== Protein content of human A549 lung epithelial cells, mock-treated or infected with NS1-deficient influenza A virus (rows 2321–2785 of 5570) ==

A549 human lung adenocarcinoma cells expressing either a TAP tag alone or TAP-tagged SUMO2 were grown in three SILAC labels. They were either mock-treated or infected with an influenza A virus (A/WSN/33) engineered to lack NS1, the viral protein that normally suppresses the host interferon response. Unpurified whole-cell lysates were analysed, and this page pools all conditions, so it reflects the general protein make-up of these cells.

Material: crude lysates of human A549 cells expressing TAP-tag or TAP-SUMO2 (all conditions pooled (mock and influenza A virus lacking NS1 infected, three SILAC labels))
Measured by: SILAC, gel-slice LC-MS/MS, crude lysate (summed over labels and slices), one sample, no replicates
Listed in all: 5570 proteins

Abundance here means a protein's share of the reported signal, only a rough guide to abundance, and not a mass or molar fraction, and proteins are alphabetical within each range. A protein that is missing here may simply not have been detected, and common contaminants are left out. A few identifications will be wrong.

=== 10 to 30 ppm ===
AAAS – Aladin
AAGAB – Alpha- and gamma-adaptin-binding protein p34
ABCF3 – ATP-binding cassette sub-family F member 3
ABI1 – Abl interactor 1
ACADSB – Short/branched chain specific acyl-CoA dehydrogenase, mitochondrial
ACBD3 – Golgi resident protein GCP60
ACBD5 – Acyl-CoA-binding domain-containing protein 5
ACOT13 – Acyl-coenzyme A thioesterase 13
ADA – Adenosine deaminase
AFG3L2 – Mitochondrial inner membrane m-AAA protease component AFG3L2
AGPAT5 – 1-acyl-sn-glycerol-3-phosphate acyltransferase epsilon
AIDA – Axin interactor, dorsalization-associated protein
AKT1S1 – Proline-rich AKT1 substrate 1
AKT2 – RAC-beta serine/threonine-protein kinase
ALDH1A3 – Retinaldehyde dehydrogenase 3
ALDH3B1 – Aldehyde dehydrogenase family 3 member B1
ALDH4A1 – Delta-1-pyrroline-5-carboxylate dehydrogenase, mitochondrial
ALKBH5 – RNA demethylase ALKBH5
AMPD2 – AMP deaminase 2
ANKRD28 – Serine/threonine-protein phosphatase 6 regulatory ankyrin repeat subunit A
ANLN – Anillin
AP1S1 – AP-1 complex subunit sigma-1A
AP2S1 – AP-2 complex subunit sigma
APOO – MICOS complex subunit MIC26
APOOL – MICOS complex subunit MIC27
ARFIP1 – Arfaptin-1
ARHGAP5 – Rho GTPase-activating protein 5
ARMT1 – Damage-control phosphatase ARMT1
ARPIN – Arpin
ASAH1 – Acid ceramidase
ASCC2 – Activating signal cointegrator 1 complex subunit 2
ASPSCR1 – Tether containing UBX domain for GLUT4
ATE1 – Arginyl-tRNA--protein transferase 1
ATL2 – Atlastin-2
ATP5MK – ATP synthase F(0) complex subunit k, mitochondrial
ATP6V0A1 – V-type proton ATPase 116 kDa subunit a 1
ATPAF2 – ATP synthase mitochondrial F1 complex assembly factor 2
ATRX – Transcriptional regulator ATRX
B2M – Beta-2-microglobulin
BACC1 – BPTF-associated chromatin complex component 1
BAG5 – BAG family molecular chaperone regulator 5
BCL2L1 – Bcl-2-like protein 1
BCL2L13 – Bcl-2-like protein 13
BCL2L2 – Bcl-2-like protein 2
BOD1L1 – Biorientation of chromosomes in cell division protein 1-like 1
BPNT2 – Golgi-resident adenosine 3',5'-bisphosphate 3'-phosphatase
BTF3L4 – Transcription factor BTF3 homolog 4
BUD23 – 18S rRNA (guanine-N(7))-methyltransferase
C8orf33 – UPF0488 protein C8orf33
CA8 – Carbonic anhydrase-related protein
CARHSP1 – Calcium-regulated heat-stable protein 1
CASP7 – Caspase-7
CAVIN2 – Caveolae-associated protein 2
CBFB – Core-binding factor subunit beta
CCDC25 – Coiled-coil domain-containing protein 25
CCDC43 – Coiled-coil domain-containing protein 43
CCDC6 – Coiled-coil domain-containing protein 6
CCS – Copper chaperone for superoxide dismutase
CD81 – CD81 antigen
CDC123 – Translation initiation factor eIF2 assembly protein
CDC23 – Cell division cycle protein 23 homolog
CDK4 – Cyclin-dependent kinase 4
CDK7 – Cyclin-dependent kinase 7
CENPV – Centromere protein V
CEP170 – Centrosomal protein of 170 kDa
CGGBP1 – CGG triplet repeat-binding protein 1
CHCHD4 – Mitochondrial intermembrane space import and assembly protein 40
CHD1 – Chromodomain-helicase-DNA-binding protein 1
CHMP1A – Charged multivesicular body protein 1a
CHMP1B – Charged multivesicular body protein 1b
CHMP2B – Charged multivesicular body protein 2b
CHMP6 – Charged multivesicular body protein 6
CHTOP – Chromatin target of PRMT1 protein
CIRBP – Cold-inducible RNA-binding protein
CLASP1 – CLIP-associating protein 1
CLNS1A – Methylosome subunit pICln
CLPB – Mitochondrial disaggregase
CLPP – ATP-dependent Clp protease proteolytic subunit, mitochondrial
CMSS1 – Protein CMSS1
CNIH1 – Protein cornichon homolog 1
COMMD5 – COMM domain-containing protein 5
COPS7B – COP9 signalosome complex subunit 7b
COQ5 – 2-methoxy-6-polyprenyl-1,4-benzoquinol methylase, mitochondrial
COQ9 – Ubiquinone biosynthesis protein COQ9, mitochondrial
COX5B – Cytochrome c oxidase subunit 5B, mitochondrial
COX6B1 – Cytochrome c oxidase subunit 6B1
COX7A2 – Cytochrome c oxidase subunit 7A2, mitochondrial
CPSF4 – Cleavage and polyadenylation specificity factor subunit 4
CTCF – Transcriptional repressor CTCF
CTNNBL1 – Beta-catenin-like protein 1
CTSZ – Cathepsin Z
CUL5 – Cullin-5
DAD1 – Dolichyl-diphosphooligosaccharide--protein glycosyltransferase subunit DAD1
DCAF1 – DDB1- and CUL4-associated factor 1
DCAF13 – DDB1- and CUL4-associated factor 13
DCBLD2 – Discoidin, CUB and LCCL domain-containing protein 2
DCUN1D5 – DCN1-like protein 5
DCXR – L-xylulose reductase
DDAH2 – Putative hydrolase DDAH2
DDRGK1 – DDRGK domain-containing protein 1
DDX20 – Probable ATP-dependent RNA helicase DDX20
DDX51 – ATP-dependent RNA helicase DDX51
DDX52 – Probable ATP-dependent RNA helicase DDX52
DFFA – DNA fragmentation factor subunit alpha
DHRS4/DHRS4L2 – Dehydrogenase/reductase SDR family member 4
DHX57 – Putative ATP-dependent RNA helicase DHX57
DIP2B – Disco-interacting protein 2 homolog B
DNTTIP2 – Deoxynucleotidyltransferase terminal-interacting protein 2
DOHH – Deoxyhypusine hydroxylase
DPYSL3 – Dihydropyrimidinase-related protein 3
DYNLT1 – Dynein light chain Tctex-type 1
ECI2 – Enoyl-CoA delta isomerase 2
EGLN1 – Egl nine homolog 1
ELMO2 – Engulfment and cell motility protein 2
EMC8 – ER membrane protein complex subunit 8
EML1 – Echinoderm microtubule-associated protein-like 1
EPDR1 – Mammalian ependymin-related protein 1
EPN1 – Epsin-1
ERC1 – ELKS/Rab6-interacting/CAST family member 1
ERI3 – ERI1 exoribonuclease 3
ESF1 – ESF1 homolog
EXOC5 – Exocyst complex component 5
EXOC6 – Exocyst complex component 6
EXOC7 – Exocyst complex component 7
EXOSC9 – Exosome complex component RRP45
F11R – Junctional adhesion molecule A
FAR1 – Fatty acyl-CoA reductase 1
FDFT1 – Squalene synthase
FKBP11 – Peptidyl-prolyl cis-trans isomerase FKBP11
FKBP15 – FK506-binding protein 15
FKBP2 – Peptidyl-prolyl cis-trans isomerase FKBP2
FKBP9 – Peptidyl-prolyl cis-trans isomerase FKBP9
FLAD1 – FAD synthase
FNTB – Protein farnesyltransferase subunit beta
GGH – Gamma-glutamyl hydrolase
GGT1 – Glutathione hydrolase 1 proenzyme
GID8 – Glucose-induced degradation protein 8 homolog
GINS1 – DNA replication complex GINS protein PSF1
GINS2 – DNA replication complex GINS protein PSF2
GINS3 – DNA replication complex GINS protein PSF3
GINS4 – DNA replication complex GINS protein SLD5
GLA – Alpha-galactosidase A
GLTP – Glycolipid transfer protein
GNA13 – Guanine nucleotide-binding protein subunit alpha-13
GNAI2 – Guanine nucleotide-binding protein G(i) subunit alpha-2
GNL2 – Nucleolar GTP-binding protein 2
GNPAT – Dihydroxyacetone phosphate acyltransferase
GOLGA2 – Golgin subfamily A member 2
GOLPH3 – Golgi phosphoprotein 3
GOSR2 – Golgi SNAP receptor complex member 2
GPD1L – Glycerol-3-phosphate dehydrogenase 1-like protein
GPKOW – G-patch domain and KOW motifs-containing protein
GSK3A – Glycogen synthase kinase-3 alpha
GTF2E2 – Transcription initiation factor IIE subunit beta
GTF3C2 – General transcription factor 3C polypeptide 2
GYS1 – Glycogen [starch] synthase, muscle
H1-0 – Histone H1.0
HAGH – Hydroxyacylglutathione hydrolase, mitochondrial
HCCS – Holocytochrome c-type synthase
HDDC2 – 5'-deoxynucleotidase HDDC2
HEATR5B – HEAT repeat-containing protein 5B
HEBP2 – Heme-binding protein 2
HELZ2 – 3'-5' exoribonuclease HELZ2
HERC5 – E3 ISG15--protein ligase HERC5
HEXA – Beta-hexosaminidase subunit alpha
HOOK3 – Protein Hook homolog 3
HSDL1 – Inactive hydroxysteroid dehydrogenase-like protein 1
HZGJ – Dynein axonemal assembly factor 10
IDH3G – Isocitrate dehydrogenase [NAD] subunit gamma, mitochondrial
IFIT5 – Interferon-induced protein with tetratricopeptide repeats 5
IFT25 – Intraflagellar transport protein 25 homolog
ILKAP – Integrin-linked kinase-associated serine/threonine phosphatase 2C
ILVBL – 2-hydroxyacyl-CoA lyase 2
IMP3 – U3 small nucleolar ribonucleoprotein protein IMP3
IMUP – Immortalization up-regulated protein
IREB2 – Iron-responsive element-binding protein 2
ISG20 – Interferon-stimulated gene 20 kDa protein
ISOC2 – Isochorismatase domain-containing protein 2
IST1 – IST1 homolog
IWS1 – Protein IWS1 homolog
JMJD6 – Bifunctional arginine demethylase and lysyl-hydroxylase JMJD6
KDSR – 3-ketodihydrosphingosine reductase
KLC2 – Kinesin light chain 2
KRR1 – KRR1 small subunit processome component homolog
L2HGDH – L-2-hydroxyglutarate dehydrogenase, mitochondrial
L3HYPDH – Trans-3-hydroxy-L-proline dehydratase
LAMA2 – Laminin subunit alpha-2
LAMTOR1 – Ragulator complex protein LAMTOR1
LARS2 – Leucine--tRNA ligase, mitochondrial
LCLAT1 – Lysocardiolipin acyltransferase 1
LEMD2 – LEM domain-containing protein 2
LEO1 – RNA polymerase-associated protein LEO1
LGALS3BP – Galectin-3-binding protein
LGALS8 – Galectin-8
LIG3 – DNA ligase 3
LMAN2L – VIP36-like protein
LPCAT1 – Lysophosphatidylcholine acyltransferase 1
LRRC20 – Leucine-rich repeat-containing protein 20
LSM14A – Protein LSM14 homolog A
LSM2 – U6 snRNA-associated Sm-like protein LSm2
LSM3 – U6 snRNA-associated Sm-like protein LSm3
LUC7L – Putative RNA-binding protein Luc7-like 1
LZIC – Protein LZIC
MAK16 – Protein MAK16 homolog
MALT1 – Mucosa-associated lymphoid tissue lymphoma translocation protein 1
MAN2A1 – Alpha-mannosidase 2
MAP2K4 – Dual specificity mitogen-activated protein kinase kinase 4
MAP2K6 – Dual specificity mitogen-activated protein kinase kinase 6
MAP7D1 – MAP7 domain-containing protein 1
MCMBP – Mini-chromosome maintenance complex-binding protein
MEPCE – 7SK snRNA methylphosphate capping enzyme
METTL16 – RNA N(6)-adenosine-methyltransferase METTL16
MGME1 – Mitochondrial genome maintenance exonuclease 1
MIA3 – Transport and Golgi organization protein 1 homolog
MLH1 – DNA mismatch repair protein Mlh1
MNAT1 – CDK-activating kinase assembly factor MAT1
MOV10 – Helicase MOV-10
MRM3 – rRNA methyltransferase 3, mitochondrial
MRPL21 – Large ribosomal subunit protein bL21m
MRPL22 – Large ribosomal subunit protein uL22m
MRPL40 – Large ribosomal subunit protein mL40
MRPL41 – Large ribosomal subunit protein mL41
MRPS17 – Small ribosomal subunit protein uS17m
MRPS18A – Large ribosomal subunit protein mL66
MRPS18B – Small ribosomal subunit protein mS40
MRPS5 – Small ribosomal subunit protein uS5m
MSH3 – DNA mismatch repair protein Msh3
MT-CO1 – Cytochrome c oxidase subunit 1
MTCL1 – Microtubule cross-linking factor 1
MYD88 – Myeloid differentiation primary response protein MyD88
MYL1/MYL3 – Myosin light chain 1/3, skeletal muscle isoform
MYLK – Myosin light chain kinase, smooth muscle
MYO5C – Unconventional myosin-Vc
NAA20 – N-alpha-acetyltransferase 20
NAPG – Gamma-soluble NSF attachment protein
NCAPD3 – Condensin-2 complex subunit D3
NCBP2 – Nuclear cap-binding protein subunit 2
NCBP3 – Nuclear cap-binding protein subunit 3
NDRG3 – Protein NDRG3
NDUFA12 – NADH dehydrogenase [ubiquinone] 1 alpha subcomplex subunit 12
NDUFA13 – NADH dehydrogenase [ubiquinone] 1 alpha subcomplex subunit 13
NDUFA4 – Cytochrome c oxidase subunit NDUFA4
NDUFA6 – NADH dehydrogenase [ubiquinone] 1 alpha subcomplex subunit 6
NDUFB4 – NADH dehydrogenase [ubiquinone] 1 beta subcomplex subunit 4
NDUFB5 – NADH dehydrogenase [ubiquinone] 1 beta subcomplex subunit 5, mitochondrial
NDUFS5 – NADH dehydrogenase [ubiquinone] iron-sulfur protein 5
NECAP2 – Adaptin ear-binding coat-associated protein 2
NEK9 – Serine/threonine-protein kinase Nek9
NENF – Neudesin
NME3 – Nucleoside diphosphate kinase 3
NME4 – Nucleoside diphosphate kinase, mitochondrial
NMI – N-myc-interactor
NOC4L – Nucleolar complex protein 4 homolog
NOL10 – Nucleolar protein 10
NOL3 – Nucleolar protein 3
NOP14 – Nucleolar protein 14
NQO2 – Ribosyldihydronicotinamide dehydrogenase [quinone]
NR0B1 – Nuclear receptor subfamily 0 group B member 1
NSMCE1 – Non-structural maintenance of chromosomes element 1 homolog
NSMCE3 – Non-structural maintenance of chromosomes element 3 homolog
NUDCD2 – NudC domain-containing protein 2
NUDT1 – Oxidized purine nucleoside triphosphate hydrolase
NUDT2 – Bis(5'-nucleosyl)-tetraphosphatase [asymmetrical]
NUP43 – Nucleoporin Nup43
OSTF1 – Osteoclast-stimulating factor 1
OXA1L – Mitochondrial inner membrane protein OXA1L
OXSR1 – Serine/threonine-protein kinase OSR1
P4HA2 – Prolyl 4-hydroxylase subunit alpha-2
PAF1 – RNA polymerase II-associated factor 1 homolog
PAPSS1 – Bifunctional 3'-phosphoadenosine 5'-phosphosulfate synthase 1
PCID2 – PCI domain-containing protein 2
PCYT1A/PCYT1B – Choline-phosphate cytidylyltransferase A
PDLIM7 – PDZ and LIM domain protein 7
PEF1 – Peflin
PELO – Protein pelota homolog
PEX11B – Peroxisomal membrane protein 11B
PEX19 – Peroxisomal biogenesis factor 19
PFDN4 – Prefoldin subunit 4
PHKA1 – Phosphorylase b kinase regulatory subunit alpha, skeletal muscle isoform
PHKB – Phosphorylase b kinase regulatory subunit beta
PIGT – GPI-anchor transamidase component PIGT
PIH1D1 – PIH1 domain-containing protein 1
PIK3C2A – Phosphatidylinositol 4-phosphate 3-kinase C2 domain-containing subunit alpha
PKN1 – Serine/threonine-protein kinase N1
PKP3 – Plakophilin-3
PLCB3 – 1-phosphatidylinositol 4,5-bisphosphate phosphodiesterase beta-3
PLD3 – 5'-3' exonuclease PLD3
PLP2 – Proteolipid protein 2
PLXNA1 – Plexin-A1
PLXNB2 – Plexin-B2
POLA2 – DNA polymerase alpha subunit B
POLE3 – DNA polymerase epsilon subunit 3
POLR1B – DNA-directed RNA polymerase I subunit RPA2
POLR2G – DNA-directed RNA polymerase II subunit RPB7
PPIH – Peptidyl-prolyl cis-trans isomerase H
PPP4R1 – Serine/threonine-protein phosphatase 4 regulatory subunit 1
PPP4R3B – Serine/threonine-protein phosphatase 4 regulatory subunit 3B
PREB – Guanine nucleotide-exchange factor SEC12
PRIM1 – DNA primase small subunit
PRKAA1 – 5'-AMP-activated protein kinase catalytic subunit alpha-1
PROCR – Endothelial protein C receptor
PSMB10 – Proteasome subunit beta type-10
PSMB9 – Proteasome subunit beta type-9
PSME3IP1 – PSME3-interacting protein
PTP4A1 – Protein tyrosine phosphatase type IVA 1
PTPN12 – Tyrosine-protein phosphatase non-receptor type 12
PURA – Transcriptional activator protein Pur-alpha
PUS1 – Pseudouridylate synthase 1 homolog
PWP1 – Periodic tryptophan protein 1 homolog
PYCARD – Apoptosis-associated speck-like protein containing a CARD
PYCR2 – Pyrroline-5-carboxylate reductase 2
PYM1 – Partner of Y14 and mago
QKI – KH domain-containing RNA-binding protein QKI
QTRT1 – Queuine tRNA-ribosyltransferase catalytic subunit 1
RAB22A – Ras-related protein Rab-22A
RAB3D – Ras-related protein Rab-3D
RAB4A – Ras-related protein Rab-4A
RABGGTA – Geranylgeranyl transferase type-2 subunit alpha
RABL6 – Rab-like protein 6
RALA – Ras-related protein Ral-A
RANBP3 – Ran-binding protein 3
RBM10 – RNA-binding protein 10
RBM12B – RNA-binding protein 12B
RBM17 – Splicing factor 45
RBM19 – Probable RNA-binding protein 19
RBM26 – RNA-binding protein 26
RBX1 – E3 ubiquitin-protein ligase RBX1
RDH14 – Retinol dehydrogenase 14
RELCH – RAB11-binding protein RELCH
RER1 – Protein RER1
RETSAT – All-trans-retinol 13,14-reductase
RFC1 – Replication factor C subunit 1
RIC8A – Chaperone Ric-8A
RNASEH2A – Ribonuclease H2 subunit A
RNF40 – E3 ubiquitin-protein ligase BRE1B
RPA3 – Replication protein A 14 kDa subunit
RPP38 – Ribonuclease P protein subunit p38
RPP40 – Ribonuclease P protein subunit p40
RPRD2 – Regulation of nuclear pre-mRNA domain-containing protein 2
RPS19BP1 – Active regulator of SIRT1
RPTOR – Regulatory-associated protein of mTOR
RRAGC/RRAGD – Ras-related GTP-binding protein C
RRM2B – Ribonucleoside-diphosphate reductase subunit M2 B
RRP9 – U3 small nucleolar RNA-interacting protein 2
RTCA – RNA 3'-terminal phosphate cyclase
RWDD1 – RWD domain-containing protein 1
RYR2 – Ryanodine receptor 2
SACM1L – Phosphatidylinositol-3-phosphatase SAC1
SAMHD1 – Deoxynucleoside triphosphate triphosphohydrolase SAMHD1
SCAF8 – SR-related and CTD-associated factor 8
SCAMP1 – Secretory carrier-associated membrane protein 1
SCLY – Selenocysteine lyase
SCYL1 – N-terminal kinase-like protein
SEC24A – Protein transport protein Sec24A
SEC61B – Protein transport protein Sec61 subunit beta
SETX – Probable helicase senataxin
SF3B6 – Splicing factor 3B subunit 6
SH3BGRL – Adapter SH3BGRL
SIGMAR1 – Sigma non-opioid intracellular receptor 1
SLC25A4 – ADP/ATP translocase 1
SLC4A1AP – Kanadaptin
SLX9 – Ribosome biogenesis protein SLX9 homolog
SMARCA2 – SWI/SNF-related matrix-associated actin-dependent regulator of chromatin subfamily A member 2
SMARCC1 – SWI/SNF complex subunit SMARCC1
SMARCE1 – SWI/SNF-related matrix-associated actin-dependent regulator of chromatin subfamily E member 1
SMNDC1 – Survival of motor neuron-related-splicing factor 30
SMPD4 – Sphingomyelin phosphodiesterase 4
SMYD5 – Protein-lysine N-trimethyltransferase SMYD5
SNRPC – U1 small nuclear ribonucleoprotein C
SPART – Spartin
SPRYD4 – SPRY domain-containing protein 4
STAM – Signal transducing adapter molecule 1
STAMBP – STAM-binding protein
STAT2 – Signal transducer and activator of transcription 2
STRN – Striatin
STRN3 – Striatin-3
STX4 – Syntaxin-4
STX8 – Syntaxin-8
SURF6 – Surfeit locus protein 6
SVIL – Supervillin
SYNE2 – Nesprin-2
SYNPO – Synaptopodin
TACC1 – Transforming acidic coiled-coil-containing protein 1
TACC2 – Transforming acidic coiled-coil-containing protein 2
TAOK1 – Serine/threonine-protein kinase TAO1
TAX1BP3 – Tax1-binding protein 3
TELO2 – Telomere length regulation protein TEL2 homolog
TESC – Calcineurin B homologous protein 3
TEX264 – Testis-expressed protein 264
THG1L – Probable tRNA(His) guanylyltransferase
THUMPD3 – tRNA (guanine(6)-N(2))-methyltransferase THUMP3
TIMELESS – Protein timeless homolog
TIMM23/TIMM23B – Mitochondrial import inner membrane translocase subunit Tim23
TLE1 – Transducin-like enhancer protein 1
TM9SF2 – Transmembrane 9 superfamily member 2
TMA16 – Translation machinery-associated protein 16
TMED4 – Transmembrane emp24 domain-containing protein 4
TMEM106B – Transmembrane protein 106B
TMEM126A – Transmembrane protein 126A
TMEM70 – Transmembrane protein 70, mitochondrial
TMX3 – Protein disulfide-isomerase TMX3
TOR1A – Torsin-1A
TOR1AIP2 – Torsin-1A-interacting protein 2
TPD52 – Tumor protein D52
TRAPPC4 – Trafficking protein particle complex subunit 4
TRIM4 – E3 ubiquitin-protein ligase TRIM4
TRIO – Triple functional domain protein
TSEN34 – tRNA-splicing endonuclease subunit Sen34
TSPO – Translocator protein
TSPYL5 – Testis-specific Y-encoded-like protein 5
TTC1 – Tetratricopeptide repeat protein 1
TTC27 – Tetratricopeptide repeat protein 27
TTC4 – Tetratricopeptide repeat protein 4
TTI1 – TELO2-interacting protein 1 homolog
TTLL12 – Tubulin--tyrosine ligase-like protein 12
TTN – Titin
TUBGCP2 – Gamma-tubulin complex component 2
TUBGCP3 – Gamma-tubulin complex component 3
TUT7 – Terminal uridylyltransferase 7
TXNDC9 – Thioredoxin domain-containing protein 9
TYMP – Thymidine phosphorylase
TYMS – Thymidylate synthase
UBA5 – Ubiquitin-like modifier-activating enzyme 5
UBE2C – Ubiquitin-conjugating enzyme E2 C
UBE2E2 – Ubiquitin-conjugating enzyme E2 E2
UBE2G1 – Ubiquitin-conjugating enzyme E2 G1
UBE2H – Ubiquitin-conjugating enzyme E2 H
UBE2L6 – Ubiquitin/ISG15-conjugating enzyme E2 L6
UBE2V2 – Ubiquitin-conjugating enzyme E2 variant 2
UBE3C – Ubiquitin-protein ligase E3C
UBE4B – Ubiquitin conjugation factor E4 B
UBFD1 – Ubiquitin domain-containing protein UBFD1
UBQLN2 – Ubiquilin-2
UBXN4 – UBX domain-containing protein 4
UGT1A9/UGT1A8/UGT1A7/… – UDP-glucuronosyltransferase 1A9
UHRF1 – E3 ubiquitin-protein ligase UHRF1
UQCC1 – Ubiquinol-cytochrome c reductase complex assembly factor 1
UQCRQ – Cytochrome b-c1 complex subunit 8
USP24 – Ubiquitin carboxyl-terminal hydrolase 24
USP47 – Ubiquitin carboxyl-terminal hydrolase 47
UTP18 – U3 small nucleolar RNA-associated protein 18 homolog
UTP6 – U3 small nucleolar RNA-associated protein 6 homolog
VCPIP1 – Deubiquitinating protein VCPIP1
VKORC1L1 – Vitamin K epoxide reductase complex subunit 1-like protein 1
VPS25 – Vacuolar protein-sorting-associated protein 25
VPS51 – Vacuolar protein sorting-associated protein 51 homolog
VPS53 – Vacuolar protein sorting-associated protein 53 homolog
VTI1B – Vesicle transport through interaction with t-SNAREs homolog 1B
WASL – Actin nucleation-promoting factor WASL
WBP2 – WW domain-binding protein 2
WDR44 – WD repeat-containing protein 44
WDR55 – WD repeat-containing protein 55
WDR74 – WD repeat-containing protein 74
XAB2 – Pre-mRNA-splicing factor SYF1
XRCC1 – DNA repair protein XRCC1
YTHDC2 – 3'-5' RNA helicase YTHDC2
ZC3H14 – Zinc finger CCCH domain-containing protein 14
ZC3H18 – Zinc finger CCCH domain-containing protein 18
ZC3HAV1L – Zinc finger CCCH-type antiviral protein 1-like
ZCCHC8 – Zinc finger CCHC domain-containing protein 8
ZFHX3 – Zinc finger homeobox protein 3
ZFPL1 – Zinc finger protein-like 1
ZNRD2 – Protein ZNRD2
ZPR1 – Zinc finger protein ZPR1
ZZEF1 – Zinc finger ZZ-type and EF-hand domain-containing protein 1